## Proteins in the acid-extracted histone fraction of mouse Hdac1/2 lox/lox embryonic stem cells expressing wild-type HDAC1 [1-130 of 261]

Mouse embryonic stem cells carrying floxed Hdac1 and Hdac2 alleles were engineered to stably express FLAG-tagged wild-type HDAC1. Here they were left untreated with 4-hydroxytamoxifen, so the endogenous deacetylases are still present. Cells were lysed in a mild detergent buffer, and the insoluble chromatin-containing pellet was extracted with dilute sulfuric acid. Acid extraction enriches basic proteins such as histones.

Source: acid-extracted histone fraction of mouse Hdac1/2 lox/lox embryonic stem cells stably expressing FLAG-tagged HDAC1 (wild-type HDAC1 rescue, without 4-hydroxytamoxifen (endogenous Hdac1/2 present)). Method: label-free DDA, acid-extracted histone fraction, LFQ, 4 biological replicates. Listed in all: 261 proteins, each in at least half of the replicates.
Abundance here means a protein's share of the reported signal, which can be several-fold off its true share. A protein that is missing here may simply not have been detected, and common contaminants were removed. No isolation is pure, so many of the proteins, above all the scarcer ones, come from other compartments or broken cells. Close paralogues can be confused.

| Rank | Gene name | Protein | Amount (ppm) | Detected in |
| --- | --- | --- | --- | --- |
| 1 | H4c1 | Histone H4 | 200000 | 4/4 |
| 2 | H2ac15 | Histone H2A type 1-K | 200000 | 4/4 |
| 3 | Actg1/Actb | Actin, cytoplasmic 2 | 50000 | 4/4 |
| 4 | Npm1 | Nucleophosmin | 44000 | 4/4 |
| 5 | Hsp90aa1 | Heat shock protein HSP 90-alpha | 23000 | 4/4 |
| 6 | Pkm | Pyruvate kinase PKM | 20000 | 4/4 |
| 7 | Rpl6 | Large ribosomal subunit protein eL6 | 18000 | 3/4 |
| 8 | Atp5f1b | ATP synthase F(1) complex catalytic subunit beta, mitochondrial | 17000 | 4/4 |
| 9 | Rps3 | Small ribosomal subunit protein uS3 | 16000 | 4/4 |
| 10 | Rpl13 | Large ribosomal subunit protein eL13 | 16000 | 4/4 |
| 11 | H2bc7 | Histone H2B type 1-F/J/L | 16000 | 4/4 |
| 12 | Utf1 | Undifferentiated embryonic cell transcription factor 1 | 14000 | 4/4 |
| 13 | Actn4 | Alpha-actinin-4 | 13000 | 4/4 |
| 14 | Tubb4b/Tubb4a | Tubulin beta-4B chain | 12000 | 4/4 |
| 15 | Rps14 | Small ribosomal subunit protein uS11 | 9700 | 4/4 |
| 16 | Tuba1c/Tuba1b/Tuba1a/… | Tubulin alpha-1C chain | 9400 | 4/4 |
| 17 | Hspa8 | Heat shock cognate 71 kDa protein | 9200 | 4/4 |
| 18 | Sarnp | SAP domain-containing ribonucleoprotein | 9200 | 4/4 |
| 19 | Snrpa | U1 small nuclear ribonucleoprotein A | 9000 | 4/4 |
| 20 | Rps18 | Small ribosomal subunit protein uS13 | 8600 | 4/4 |
| 21 | Eno1 | Alpha-enolase | 8600 | 4/4 |
| 22 | Rack1 | Small ribosomal subunit protein RACK1 | 8400 | 4/4 |
| 23 | Mybbp1a | Myb-binding protein 1A | 7600 | 4/4 |
| 24 | Atp5f1a | ATP synthase F(1) complex subunit alpha, mitochondrial | 7100 | 4/4 |
| 25 | Fbl | rRNA 2'-O-methyltransferase fibrillarin | 6800 | 4/4 |
| 26 | Snrpn | Small nuclear ribonucleoprotein-associated protein N | 6100 | 4/4 |
| 27 | Tpm3 | Tropomyosin alpha-3 chain | 5900 | 4/4 |
| 28 | Ppia | Peptidyl-prolyl cis-trans isomerase A | 5400 | 4/4 |
| 29 | G3bp1 | Ras GTPase-activating protein-binding protein 1 | 5000 | 4/4 |
| 30 | Ncl | Nucleolin | 4400 | 4/4 |
| 31 | Rps28 | Small ribosomal subunit protein eS28 | 4200 | 4/4 |
| 32 | Rps8 | Small ribosomal subunit protein eS8 | 4100 | 4/4 |
| 33 | Phgdh | D-3-phosphoglycerate dehydrogenase | 4000 | 4/4 |
| 34 | Rps9 | Small ribosomal subunit protein uS4 | 3800 | 3/4 |
| 35 | Pcbp1 | Poly(rC)-binding protein 1 | 3700 | 4/4 |
| 36 | Cct2 | T-complex protein 1 subunit beta | 3500 | 4/4 |
| 37 | Rpsa | Small ribosomal subunit protein uS2 | 3500 | 4/4 |
| 38 | Cltc | Clathrin heavy chain 1 | 3500 | 4/4 |
| 39 | Slx9 | Ribosome biogenesis protein SLX9 homolog | 3300 | 4/4 |
| 40 | Ddx21 | Nucleolar RNA helicase 2 | 3200 | 4/4 |
| 41 | Phb2 | Prohibitin-2 | 3100 | 4/4 |
| 42 | H3c2/H3c1 | Histone H3.2 | 3100 | 2/4 |
| 43 | Hspb1 | Heat shock protein beta-1 | 3100 | 4/4 |
| 44 | Sptan1 | Spectrin alpha chain, non-erythrocytic 1 | 3000 | 4/4 |
| 45 | Pa2g4 | Proliferation-associated protein 2G4 | 3000 | 3/4 |
| 46 | Kpnb1 | Importin subunit beta-1 | 2900 | 4/4 |
| 47 | Got2 | Aspartate aminotransferase, mitochondrial | 2900 | 4/4 |
| 48 | Hnrnpc | Heterogeneous nuclear ribonucleoproteins C1/C2 | 2700 | 4/4 |
| 49 | Cct8 | T-complex protein 1 subunit theta | 2700 | 4/4 |
| 50 | Poldip3 | Polymerase delta-interacting protein 3 | 2700 | 4/4 |
| 51 | Alyref/Alyref2 | THO complex subunit 4 | 2600 | 4/4 |
| 52 | Sptbn1 | Spectrin beta chain, non-erythrocytic 1 | 2600 | 4/4 |
| 53 | Lama5 | Laminin subunit alpha-5 | 2600 | 4/4 |
| 54 | Tagln2 | Transgelin-2 | 2600 | 4/4 |
| 55 | Hsp90ab1 | Heat shock protein HSP 90-beta | 2600 | 4/4 |
| 56 | Tmpo | Lamina-associated polypeptide 2, isoforms alpha/zeta | 2300 | 4/4 |
| 57 | Lin28a | Protein lin-28 homolog A | 2300 | 4/4 |
| 58 | Eif4a1/Eif4a2 | Eukaryotic initiation factor 4A-I | 2200 | 4/4 |
| 59 | Rps11 | Small ribosomal subunit protein uS17 | 2200 | 4/4 |
| 60 | Raly | RNA-binding protein Raly | 2200 | 4/4 |
| 61 | Ruvbl2 | RuvB-like 2 | 2000 | 4/4 |
| 62 | Sfpq | Splicing factor, proline- and glutamine-rich | 1900 | 4/4 |
| 63 | Ddx39b | Spliceosome RNA helicase Ddx39b | 1700 | 4/4 |
| 64 | Kpna2 | Importin subunit alpha-1 | 1700 | 4/4 |
| 65 | Exosc6 | Exosome complex component MTR3 | 1700 | 4/4 |
| 66 | Hspa4 | Heat shock 70 kDa protein 4 | 1700 | 4/4 |
| 67 | Myh10 | Myosin-10 | 1600 | 4/4 |
| 68 | Uba1 | Ubiquitin-like modifier-activating enzyme 1 | 1600 | 4/4 |
| 69 | Phb1 | Prohibitin 1 | 1600 | 4/4 |
| 70 | Rpl4 | Large ribosomal subunit protein uL4 | 1500 | 4/4 |
| 71 | Elavl1 | ELAV-like protein 1 | 1400 | 4/4 |
| 72 | Rpl22 | Large ribosomal subunit protein eL22 | 1400 | 4/4 |
| 73 | Slc7a5 | Large neutral amino acids transporter small subunit 1 | 1400 | 4/4 |
| 74 | Pabpc1 | Polyadenylate-binding protein 1 | 1400 | 4/4 |
| 75 | Tcp1 | T-complex protein 1 subunit alpha | 1400 | 3/4 |
| 76 | Srrm2 | Serine/arginine repetitive matrix protein 2 | 1400 | 4/4 |
| 77 | Cdv3 | Protein CDV3 | 1400 | 4/4 |
| 78 | Fubp3 | Far upstream element (FUSE)-binding protein 3 | 1300 | 4/4 |
| 79 | Rcc1 | Regulator of chromosome condensation | 1300 | 4/4 |
| 80 | Lamc1 | Laminin subunit gamma-1 | 1300 | 4/4 |
| 81 | Aars1 | Alanine--tRNA ligase, cytoplasmic | 1300 | 4/4 |
| 82 | Sf1 | Splicing factor 1 | 1200 | 4/4 |
| 83 | Cox5a | Cytochrome c oxidase subunit 5A, mitochondrial | 1200 | 3/4 |
| 84 | Khsrp | Far upstream element-binding protein 2 | 1200 | 4/4 |
| 85 | Eif2s3x | Eukaryotic translation initiation factor 2 subunit 3, X-linked | 1200 | 4/4 |
| 86 | Rps19bp1 | Active regulator of SIRT1 | 1100 | 4/4 |
| 87 | Psmb2 | Proteasome subunit beta type-2 | 1100 | 4/4 |
| 88 | Mcm6 | DNA replication licensing factor MCM6 | 1000 | 4/4 |
| 89 | Eef1d | Elongation factor 1-delta | 1000 | 4/4 |
| 90 | Numa1 | Nuclear mitotic apparatus protein 1 | 1000 | 4/4 |
| 91 | Tdh | L-threonine 3-dehydrogenase, mitochondrial | 1000 | 4/4 |
| 92 | Hnrnpk | Heterogeneous nuclear ribonucleoprotein K | 1000 | 4/4 |
| 93 | Atp1a1 | Sodium/potassium-transporting ATPase subunit alpha-1 | 980 | 4/4 |
| 94 | Flnb | Filamin-B | 950 | 4/4 |
| 95 | Ipo5 | Importin-5 | 910 | 2/4 |
| 96 | Eif4h | Eukaryotic translation initiation factor 4H | 890 | 4/4 |
| 97 | Uqcrc2 | Cytochrome b-c1 complex subunit 2, mitochondrial | 890 | 4/4 |
| 98 | Bax | Apoptosis regulator BAX | 870 | 4/4 |
| 99 | Trim28 | Transcription intermediary factor 1-beta | 870 | 2/4 |
| 100 | Tomm34 | Mitochondrial import receptor subunit TOM34 | 850 | 4/4 |
| 101 | Fkbp4 | Peptidyl-prolyl cis-trans isomerase FKBP4 | 850 | 3/4 |
| 102 | Nup35 | Nucleoporin NUP35 | 850 | 4/4 |
| 103 | Mdh2 | Malate dehydrogenase, mitochondrial | 840 | 2/4 |
| 104 | Gatad2a | Transcriptional repressor p66 alpha | 840 | 4/4 |
| 105 | Eif4g1 | Eukaryotic translation initiation factor 4 gamma 1 | 830 | 4/4 |
| 106 | Abce1 | ATP-binding cassette sub-family E member 1 | 810 | 4/4 |
| 107 | Aco2 | Aconitate hydratase, mitochondrial | 790 | 4/4 |
| 108 | Nop58 | Nucleolar protein 58 | 770 | 4/4 |
| 109 | Flna | Filamin-A | 770 | 4/4 |
| 110 | Mcm3 | DNA replication licensing factor MCM3 | 770 | 4/4 |
| 111 | Snrpb2 | U2 small nuclear ribonucleoprotein B'' | 750 | 3/4 |
| 112 | Stip1 | Stress-induced-phosphoprotein 1 | 750 | 3/4 |
| 113 | Chchd2 | Coiled-coil-helix-coiled-coil-helix domain-containing protein 2 | 750 | 4/4 |
| 114 | Ybx1 | Y-box-binding protein 1 | 740 | 4/4 |
| 115 | Hsp90b1 | Endoplasmin | 730 | 3/4 |
| 116 | Hat1 | Histone acetyltransferase type B catalytic subunit | 720 | 4/4 |
| 117 | Eif4a3 | Eukaryotic initiation factor 4A-III | 720 | 4/4 |
| 118 | Npm3 | Nucleoplasmin-3 | 720 | 3/4 |
| 119 | Lima1 | LIM domain and actin-binding protein 1 | 720 | 4/4 |
| 120 | Lmnb1 | Lamin-B1 | 700 | 4/4 |
| 121 | Uqcrc1 | Cytochrome b-c1 complex subunit 1, mitochondrial | 690 | 4/4 |
| 122 | Ubqln1 | Ubiquilin-1 | 690 | 4/4 |
| 123 | Rpn2 | Dolichyl-diphosphooligosaccharide--protein glycosyltransferase subunit 2 | 680 | 4/4 |
| 124 | Myl12b | Myosin regulatory light chain 12B | 660 | 4/4 |
| 125 | Eif3f | Eukaryotic translation initiation factor 3 subunit F | 650 | 3/4 |
| 126 | Hadhb | Trifunctional enzyme subunit beta, mitochondrial | 650 | 4/4 |
| 127 | Myh9 | Myosin-9 | 640 | 4/4 |
| 128 | Lrrc47 | Leucine-rich repeat-containing protein 47 | 640 | 4/4 |
| 129 | Smu1 | WD40 repeat-containing protein SMU1 | 620 | 3/4 |
| 130 | Hsd17b10 | 3-hydroxyacyl-CoA dehydrogenase type-2 | 620 | 4/4 |

Core histones H4 and H2A lead the list. Many abundant non-histone proteins are also present, including actin, nucleophosmin, chaperones and ribosomal proteins, so this is a crude basic-protein extract rather than pure histones. The pluripotency-associated chromatin protein UTF1 ranks high, consistent with undifferentiated embryonic stem cells.